## Mitochondrial Ribosomal Protein, Small (mrps-26) in Caenorhabditis elegans

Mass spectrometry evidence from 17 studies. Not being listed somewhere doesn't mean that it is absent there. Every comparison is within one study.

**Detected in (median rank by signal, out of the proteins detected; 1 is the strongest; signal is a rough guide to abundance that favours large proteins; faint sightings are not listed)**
• young adult; rank 1200 of 4900 (3 studies, 700 to 2000)
• whole animal; rank 1400 of 5200 (2 studies, 1200 to 1500)
• gonad; rank 1100 of 2500 (1 study)
• larva; rank 1500 of 3300 (1 study)
• whole body; rank 2000 of 5100 (4 studies, 1600 to 3400)
• intestine; rank 1200 of 1800 (1 study)
• whole organism; rank 1900 of 4500 (5 studies, 940 to 3100)
• dauer larva; rank 1700 of 3100 (1 study)

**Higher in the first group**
• soluble fraction of lysate from non-synchronized hsp-17 deletion Caenorhabditis elegans heated at 37 °C; added Sip1 vs no added chaperone: 1.6x (n=4)

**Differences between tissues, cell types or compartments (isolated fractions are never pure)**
• Caenorhabditis elegans; gonad vs intestine, single-worm tissue: 6.6x higher (n=6)
• Caenorhabditis elegans; gonad vs intestine, tissue pooled from five worms: 2.1x higher (n=4)
• Caenorhabditis elegans; gonad vs intestine: 3.7x higher (n=3)